Bacteroides thetaiotaomicron BT_1613 (Outer membrane chaperone Skp (OmpH)) [Q8A7B2]

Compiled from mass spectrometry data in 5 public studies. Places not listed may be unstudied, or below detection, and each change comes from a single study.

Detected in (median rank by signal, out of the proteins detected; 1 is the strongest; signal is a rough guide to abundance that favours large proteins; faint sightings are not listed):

• cultured cells  no. 310 of 1900 (4 studies, 200 to 1000)
• cultured cells (Bacteroides thetaiotaomicron with Agathobacter rectalis)  no. 390 of 2000 (1 study)

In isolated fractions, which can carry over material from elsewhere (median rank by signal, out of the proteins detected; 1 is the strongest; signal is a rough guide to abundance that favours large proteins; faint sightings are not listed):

• cultured cells, membranes  no. 29 of 3200 (1 study)

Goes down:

• egg-white protein vs yeast protein as sole carbon source [Bacteroides thetaiotaomicron VPI-5482 cultures in minimal medium]: 1.5-fold (n=4)
• BT1221 (G6PDH) deletion vs wild type [whole cells of Bacteroides thetaiotaomicron VPI-5482]: 1.6-fold (n=6)